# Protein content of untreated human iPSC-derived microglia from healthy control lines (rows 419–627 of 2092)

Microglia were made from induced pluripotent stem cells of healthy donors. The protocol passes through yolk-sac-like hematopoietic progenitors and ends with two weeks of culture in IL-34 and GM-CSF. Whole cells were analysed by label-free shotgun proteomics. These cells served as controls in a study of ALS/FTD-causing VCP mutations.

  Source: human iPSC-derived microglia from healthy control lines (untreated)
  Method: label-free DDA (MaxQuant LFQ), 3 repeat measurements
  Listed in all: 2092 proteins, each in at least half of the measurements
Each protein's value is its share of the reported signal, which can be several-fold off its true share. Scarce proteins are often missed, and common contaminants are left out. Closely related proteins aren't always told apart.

| rank | symbol | accession | protein name | share (ppm) |
| --- | --- | --- | --- | --- |
| 419 | PCK2 | Q16822 | Phosphoenolpyruvate carboxykinase [GTP], mitochondrial | 420 |
| 420 | CCT2 | P78371 | T-complex protein 1 subunit beta | 420 |
| 421 | RPL9 | P32969 | Large ribosomal subunit protein uL6 | 420 |
| 422 | RPL19 | P84098 | Large ribosomal subunit protein eL19 | 410 |
| 423 | ALDH9A1 | P49189 | 4-trimethylaminobutyraldehyde dehydrogenase | 410 |
| 424 | ATOX1 | O00244 | Copper transport protein ATOX1 | 410 |
| 425 | RPL5 | P46777 | Large ribosomal subunit protein uL18 | 410 |
| 426 | RHOG | P84095 | Rho-related GTP-binding protein RhoG | 410 |
| 427 | DLST | P36957 | Dihydrolipoyllysine-residue succinyltransferase component of 2-oxoglutarate dehydrogenase complex, mitochondrial | 410 |
| 428 | PSMB1 | P20618 | Proteasome subunit beta type-1 | 410 |
| 429 | SEPTIN9 | Q9UHD8 | Septin-9 | 410 |
| 430 | ATP6V1C1 | P21283 | V-type proton ATPase subunit C 1 | 410 |
| 431 | PEA15 | Q15121 | Astrocytic phosphoprotein PEA-15 | 400 |
| 432 | RPL7A | P62424 | Large ribosomal subunit protein eL8 | 400 |
| 433 | DNASE2 | O00115 | Deoxyribonuclease-2-alpha | 400 |
| 434 | PLA2G15 | Q8NCC3 | Lysosomal phospholipase A and acyltransferase | 400 |
| 435 | RPS17 | P08708 | Small ribosomal subunit protein eS17 | 400 |
| 436 | RPS25 | P62851 | Small ribosomal subunit protein eS25 | 400 |
| 437 | APEX1 | P27695 | DNA repair nuclease/redox regulator APEX1 | 400 |
| 438 | GATM | P50440 | Glycine amidinotransferase, mitochondrial | 400 |
| 439 | RPL23 | P62829 | Large ribosomal subunit protein uL14 | 400 |
| 440 | RPL15 | P61313 | Large ribosomal subunit protein eL15 | 400 |
| 441 | GRHPR | Q9UBQ7 | Glyoxylate reductase/hydroxypyruvate reductase | 400 |
| 442 | SEPTIN2 | Q15019 | Septin-2 | 400 |
| 443 | REEP5 | Q00765 | Receptor expression-enhancing protein 5 | 400 |
| 444 | NPC1 | O15118 | NPC intracellular cholesterol transporter 1 | 390 |
| 445 | RPL29 | P47914 | Large ribosomal subunit protein eL29 | 390 |
| 446 | UQCRH | P07919 | Cytochrome b-c1 complex subunit 6, mitochondrial | 390 |
| 447 | RPS14 | P62263 | Small ribosomal subunit protein uS11 | 390 |
| 448 | GNG5 | P63218 | Guanine nucleotide-binding protein G(I)/G(S)/G(O) subunit gamma-5 | 390 |
| 449 | SERPINB1 | P30740 | Leukocyte elastase inhibitor | 390 |
| 450 | RPN1 | P04843 | Dolichyl-diphosphooligosaccharide--protein glycosyltransferase subunit 1 | 390 |
| 451 | CYB5B | O43169 | Cytochrome b5 type B | 390 |
| 452 | EEF1D | P29692 | Elongation factor 1-delta | 390 |
| 453 | MGST3 | O14880 | Glutathione S-transferase 3, mitochondrial | 390 |
| 454 | NACA | E9PAV3 | Nascent polypeptide-associated complex subunit alpha, muscle-specific form | 390 |
| 455 | SNX3 | O60493 | Sorting nexin-3 | 390 |
| 456 | PTMA | P06454 | Prothymosin alpha | 390 |
| 457 | UBE2N/UBE2NL | P61088 | Ubiquitin-conjugating enzyme E2 N | 380 |
| 458 | SLC25A11 | Q02978 | Mitochondrial 2-oxoglutarate/malate carrier protein | 380 |
| 459 | RPS15 | P62841 | Small ribosomal subunit protein uS19 | 380 |
| 460 | GLOD4 | Q9HC38 | Glyoxalase domain-containing protein 4 | 380 |
| 461 | NDUFA4 | O00483 | Cytochrome c oxidase subunit NDUFA4 | 380 |
| 462 | CD81 | P60033 | CD81 antigen | 380 |
| 463 | TXNRD1 | Q16881 | Thioredoxin reductase 1, cytoplasmic | 380 |
| 464 | PDCD6IP | Q8WUM4 | Programmed cell death 6-interacting protein | 380 |
| 465 | RPL21 | P46778 | Large ribosomal subunit protein eL21 | 380 |
| 466 | RPL24 | P83731 | Large ribosomal subunit protein eL24 | 380 |
| 467 | PSMA7 | O14818 | Proteasome subunit alpha type-7 | 380 |
| 468 | SART3 | Q15020 | Spliceosome associated factor 3, U4/U6 recycling protein | 370 |
| 469 | LTA4H | P09960 | Leukotriene A-4 hydrolase | 370 |
| 470 | ACAT1 | P24752 | Acetyl-CoA acetyltransferase, mitochondrial | 370 |
| 471 | RNPEP | Q9H4A4 | Aminopeptidase B | 370 |
| 472 | PYGL | P06737 | Glycogen phosphorylase, liver form | 370 |
| 473 | HEBP1 | Q9NRV9 | Heme-binding protein 1 | 370 |
| 474 | CAPNS1 | P04632 | Calpain small subunit 1 | 370 |
| 475 | LIPA | P38571 | Lysosomal acid lipase/cholesteryl ester hydrolase | 370 |
| 476 | DBNL | Q9UJU6 | Drebrin-like protein | 370 |
| 477 | TOLLIP | Q9H0E2 | Toll-interacting protein | 370 |
| 478 | CD59 | P13987 | CD59 glycoprotein | 370 |
| 479 | EEF1G | P26641 | Elongation factor 1-gamma | 370 |
| 480 | M6PR | P20645 | Cation-dependent mannose-6-phosphate receptor | 370 |
| 481 | VAPA | Q9P0L0 | Vesicle-associated membrane protein-associated protein A | 370 |
| 482 | ATP6V0C | P27449 | V-type proton ATPase 16 kDa proteolipid subunit c | 360 |
| 483 | UQCRB | P14927 | Cytochrome b-c1 complex subunit 7 | 360 |
| 484 | DAB2 | P98082 | Disabled homolog 2 | 360 |
| 485 | CCT6A | P40227 | T-complex protein 1 subunit zeta | 360 |
| 486 | LMNB1 | P20700 | Lamin-B1 | 360 |
| 487 | NCL | P19338 | Nucleolin | 360 |
| 488 | RPS21 | P63220 | Small ribosomal subunit protein eS21 | 360 |
| 489 | RPS4X | P62701 | Small ribosomal subunit protein eS4, X isoform | 360 |
| 490 | PLD3 | Q8IV08 | 5'-3' exonuclease PLD3 | 360 |
| 491 | STX12 | Q86Y82 | Syntaxin-12 | 360 |
| 492 | COX6B1 | P14854 | Cytochrome c oxidase subunit 6B1 | 360 |
| 493 | NDUFB11 | Q9NX14 | NADH dehydrogenase [ubiquinone] 1 beta subcomplex subunit 11, mitochondrial | 360 |
| 494 | TOM1 | O60784 | Target of Myb1 membrane trafficking protein | 360 |
| 495 | ARSA | P15289 | Arylsulfatase A | 360 |
| 496 | SERPINB6 | P35237 | Serpin B6 | 350 |
| 497 | PHB2 | Q99623 | Prohibitin-2 | 350 |
| 498 | FKBP2 | P26885 | Peptidyl-prolyl cis-trans isomerase FKBP2 | 350 |
| 499 | ACADM | P11310 | Medium-chain specific acyl-CoA dehydrogenase, mitochondrial | 350 |
| 500 | YWHAQ | P27348 | 14-3-3 protein theta | 350 |
| 501 | EEF1B2 | P24534 | Elongation factor 1-beta | 350 |
| 502 | UCHL1 | P09936 | Ubiquitin carboxyl-terminal hydrolase isozyme L1 | 350 |
| 503 | PYCARD | Q9ULZ3 | Apoptosis-associated speck-like protein containing a CARD | 350 |
| 504 | PSME1 | Q06323 | Proteasome activator complex subunit 1 | 350 |
| 505 | AK2 | P54819 | Adenylate kinase 2, mitochondrial | 350 |
| 506 | TMT1A | Q9H8H3 | Thiol S-methyltransferase TMT1A | 350 |
| 507 | VWA5A | O00534 | von Willebrand factor A domain-containing protein 5A | 350 |
| 508 | NARS1 | O43776 | Asparagine--tRNA ligase, cytoplasmic | 350 |
| 509 | ACOT13 | Q9NPJ3 | Acyl-coenzyme A thioesterase 13 | 350 |
| 510 | AP1B1 | Q10567 | AP-1 complex subunit beta-1 | 350 |
| 511 | RPL10A | P62906 | Large ribosomal subunit protein uL1 | 350 |
| 512 | MIF | P14174 | Macrophage migration inhibitory factor | 350 |
| 513 | ATP6V1D | Q9Y5K8 | V-type proton ATPase subunit D | 350 |
| 514 | SUCLG2 | Q96I99 | Succinate--CoA ligase [GDP-forming] subunit beta, mitochondrial | 340 |
| 515 | RPS20 | P60866 | Small ribosomal subunit protein uS10 | 340 |
| 516 | PSMA2 | P25787 | Proteasome subunit alpha type-2 | 340 |
| 517 | G6PD | P11413 | Glucose-6-phosphate 1-dehydrogenase | 340 |
| 518 | HSPA4 | P34932 | Heat shock 70 kDa protein 4 | 340 |
| 519 | ADH5 | P11766 | Alcohol dehydrogenase class-3 | 340 |
| 520 | NUTF2 | P61970 | Nuclear transport factor 2 | 340 |
| 521 | CYC1 | P08574 | Cytochrome c1, heme protein, mitochondrial | 340 |
| 522 | RAB14 | P61106 | Ras-related protein Rab-14 | 340 |
| 523 | CCT8 | P50990 | T-complex protein 1 subunit theta | 340 |
| 524 | RAB32 | Q13637 | Ras-related protein Rab-32 | 340 |
| 525 | DCTN2 | Q13561 | Dynactin subunit 2 | 340 |
| 526 | ARHGAP1 | Q07960 | Rho GTPase-activating protein 1 | 340 |
| 527 | ACE | P12821 | Angiotensin-converting enzyme | 340 |
| 528 | KPNB1 | Q14974 | Importin subunit beta-1 | 330 |
| 529 | HDGF | P51858 | Hepatoma-derived growth factor | 330 |
| 530 | GMFG | O60234 | Glia maturation factor gamma | 330 |
| 531 | RPS16 | P62249 | Small ribosomal subunit protein uS9 | 330 |
| 532 | SFPQ | P23246 | Splicing factor, proline- and glutamine-rich | 330 |
| 533 | VAMP3/VAMP2 | Q15836 | Vesicle-associated membrane protein 3 | 330 |
| 534 | PFKL | P17858 | ATP-dependent 6-phosphofructokinase, liver type | 330 |
| 535 | DST | Q03001 | Dystonin | 330 |
| 536 | PACSIN2 | Q9UNF0 | Protein kinase C and casein kinase substrate in neurons protein 2 | 330 |
| 537 | CD44 | P16070 | CD44 antigen | 330 |
| 538 | ANXA7 | P20073 | Annexin A7 | 330 |
| 539 | ABHD14B | Q96IU4 | Putative protein-lysine deacylase ABHD14B | 330 |
| 540 | CD9 | P21926 | CD9 antigen | 320 |
| 541 | EVL | Q9UI08 | Ena/VASP-like protein | 320 |
| 542 | PI4K2A | Q9BTU6 | Phosphatidylinositol 4-kinase type 2-alpha | 320 |
| 543 | SRSF2 | Q01130 | Serine/arginine-rich splicing factor 2 | 320 |
| 544 | RPS23 | P62266 | Small ribosomal subunit protein uS12 | 320 |
| 545 | ETFB | P38117 | Electron transfer flavoprotein subunit beta | 320 |
| 546 | PTPRC | P08575 | Receptor-type tyrosine-protein phosphatase C | 320 |
| 547 | PSMC5 | P62195 | 26S proteasome regulatory subunit 8 | 320 |
| 548 | ARF6 | P62330 | ADP-ribosylation factor 6 | 320 |
| 549 | SUCLG1 | P53597 | Succinate--CoA ligase [ADP/GDP-forming] subunit alpha, mitochondrial | 320 |
| 550 | HMGCL | P35914 | Hydroxymethylglutaryl-CoA lyase, mitochondrial | 320 |
| 551 | SYK | P43405 | Tyrosine-protein kinase SYK | 320 |
| 552 | NECAP2 | Q9NVZ3 | Adaptin ear-binding coat-associated protein 2 | 320 |
| 553 | HNRNPH1 | P31943 | Heterogeneous nuclear ribonucleoprotein H | 320 |
| 554 | ESD | P10768 | S-formylglutathione hydrolase | 320 |
| 555 | ATP5ME | P56385 | ATP synthase F(0) complex subunit e, mitochondrial | 320 |
| 556 | SDHB | P21912 | Succinate dehydrogenase [ubiquinone] iron-sulfur subunit, mitochondrial | 320 |
| 557 | RPL28 | P46779 | Large ribosomal subunit protein eL28 | 320 |
| 558 | MAGEA11 | P43364 | Melanoma-associated antigen 11 | 320 |
| 559 | ATP5PF | P18859 | ATP synthase peripheral stalk subunit F6, mitochondrial | 320 |
| 560 | LMNA | P02545 | Prelamin-A/C | 320 |
| 561 | TFRC | P02786 | Transferrin receptor protein 1 | 310 |
| 562 | CYB5R3 | P00387 | NADH-cytochrome b5 reductase 3 | 310 |
| 563 | RPS6 | P62753 | Small ribosomal subunit protein eS6 | 310 |
| 564 | RACK1 | P63244 | Small ribosomal subunit protein RACK1 | 310 |
| 565 | NAMPT | P43490 | Nicotinamide phosphoribosyltransferase | 310 |
| 566 | SND1 | Q7KZF4 | Staphylococcal nuclease domain-containing protein 1 | 310 |
| 567 | SEPTIN7 | Q16181 | Septin-7 | 310 |
| 568 | YBX1 | P67809 | Y-box-binding protein 1 | 300 |
| 569 | VASP | P50552 | Vasodilator-stimulated phosphoprotein | 300 |
| 570 | FOLR2 | P14207 | Folate receptor beta | 300 |
| 571 | PGM2 | Q96G03 | Phosphopentomutase | 300 |
| 572 | ALDH1A1 | P00352 | Aldehyde dehydrogenase 1A1 | 300 |
| 573 | SNX5 | Q9Y5X3 | Sorting nexin-5 | 300 |
| 574 | PRPS1/PRPS1L1 | P60891 | Ribose-phosphate pyrophosphokinase 1 | 300 |
| 575 | MYO1D | O94832 | Unconventional myosin-Id | 300 |
| 576 | ERP44 | Q9BS26 | Endoplasmic reticulum resident protein 44 | 300 |
| 577 | NPEPPS | P55786 | Puromycin-sensitive aminopeptidase | 300 |
| 578 | PTBP1 | P26599 | Polypyrimidine tract-binding protein 1 | 290 |
| 579 | ATP6V0A1 | Q93050 | V-type proton ATPase 116 kDa subunit a 1 | 290 |
| 580 | PABPC1 | P11940 | Polyadenylate-binding protein 1 | 290 |
| 581 | HNRNPDL | O14979 | Heterogeneous nuclear ribonucleoprotein D-like | 290 |
| 582 | MCFD2 | Q8NI22 | Multiple coagulation factor deficiency protein 2 | 290 |
| 583 | PPA2 | Q9H2U2 | Inorganic pyrophosphatase 2, mitochondrial | 290 |
| 584 | RAB1B | Q9H0U4 | Ras-related protein Rab-1B | 290 |
| 585 | RPL30 | P62888 | Large ribosomal subunit protein eL30 | 290 |
| 586 | RPS28 | P62857 | Small ribosomal subunit protein eS28 | 290 |
| 587 | NANS | Q9NR45 | N-acetylneuraminate-9-phosphate synthase | 290 |
| 588 | DDAH2 | O95865 | Putative hydrolase DDAH2 | 290 |
| 589 | MAPK1 | P28482 | Mitogen-activated protein kinase 1 | 290 |
| 590 | CLTA | P09496 | Clathrin light chain A | 290 |
| 591 | VPS29 | Q9UBQ0 | Vacuolar protein sorting-associated protein 29 | 290 |
| 592 | NONO | Q15233 | Non-POU domain-containing octamer-binding protein | 290 |
| 593 | EHD4 | Q9H223 | EH domain-containing protein 4 | 290 |
| 594 | CA2 | P00918 | Carbonic anhydrase 2 | 280 |
| 595 | RPS11 | P62280 | Small ribosomal subunit protein uS17 | 280 |
| 596 | HINT1 | P49773 | Adenosine 5'-monophosphoramidase HINT1 | 280 |
| 597 | SUMO2/SUMO3/SUMO4 | P61956 | Small ubiquitin-related modifier 2 | 280 |
| 598 | GGH | Q92820 | Gamma-glutamyl hydrolase | 280 |
| 599 | GPD2 | P43304 | Glycerol-3-phosphate dehydrogenase, mitochondrial | 280 |
| 600 | PLEKHO2 | Q8TD55 | Pleckstrin homology domain-containing family O member 2 | 280 |
| 601 | CCT4 | P50991 | T-complex protein 1 subunit delta | 280 |
| 602 | RTN3 | O95197 | Reticulon-3 | 280 |
| 603 | DDX39B | Q13838 | Spliceosome RNA helicase DDX39B | 280 |
| 604 | PICALM | Q13492 | Phosphatidylinositol-binding clathrin assembly protein | 280 |
| 605 | SNX6 | Q9UNH7 | Sorting nexin-6 | 280 |
| 606 | B2M | P61769 | Beta-2-microglobulin | 280 |
| 607 | KATNAL2 | Q8IYT4 | Katanin p60 ATPase-containing subunit A-like 2 | 280 |
| 608 | MYDGF | Q969H8 | Myeloid-derived growth factor | 280 |
| 609 | PSMA1 | P25786 | Proteasome subunit alpha type-1 | 280 |
| 610 | HLA-DMA | P28067 | HLA class II histocompatibility antigen, DM alpha chain | 280 |
| 611 | RTCB | Q9Y3I0 | RNA-splicing ligase RtcB homolog | 280 |
| 612 | ACTR1A | P61163 | Alpha-centractin | 280 |
| 613 | PLEC | Q15149 | Plectin | 280 |
| 614 | GCLC | P48506 | Glutamate--cysteine ligase catalytic subunit | 280 |
| 615 | TNFSF13 | O75888 | Tumor necrosis factor ligand superfamily member 13 | 280 |
| 616 | RPL27A | P46776 | Large ribosomal subunit protein uL15 | 280 |
| 617 | MYO1F | O00160 | Unconventional myosin-If | 280 |
| 618 | CMPK1 | P30085 | UMP-CMP kinase | 270 |
| 619 | RPL8 | P62917 | Large ribosomal subunit protein uL2 | 270 |
| 620 | CLIC4 | Q9Y696 | Chloride intracellular channel protein 4 | 270 |
| 621 | TMED10 | P49755 | Transmembrane emp24 domain-containing protein 10 | 270 |
| 622 | OGDH | Q02218 | 2-oxoglutarate dehydrogenase complex component E1 | 270 |
| 623 | RPS26/RPS26P11 | P62854 | Small ribosomal subunit protein eS26 | 270 |
| 624 | MTHFD1 | P11586 | C-1-tetrahydrofolate synthase, cytoplasmic | 270 |
| 625 | ECH1 | Q13011 | Delta(3,5)-Delta(2,4)-dienoyl-CoA isomerase, mitochondrial | 270 |
| 626 | PSMA3 | P25788 | Proteasome subunit alpha type-3 | 270 |
| 627 | FUCA2 | Q9BTY2 | Plasma alpha-L-fucosidase | 270 |